== Sus scrofa bleomycin hydrolase (XP_020923182.1) ==

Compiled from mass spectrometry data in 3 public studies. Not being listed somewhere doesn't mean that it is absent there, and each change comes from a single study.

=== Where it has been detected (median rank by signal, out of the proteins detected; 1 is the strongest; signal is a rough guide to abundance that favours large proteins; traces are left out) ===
• triceps brachii muscle  #570 of 950 (1 study)
• biceps femoris muscle  #580 of 910 (1 study)
• skeletal muscle (upper arm)  #800 of 1600 (1 study)
• skeletal muscle  #980 of 1800 (2 studies, 970 to 990)
• skeletal muscle (thigh)  #1000 of 1700 (1 study)
• muscle satellite cells  #1400 of 2700 (1 study)
• heart  #1200 of 1700 (1 study)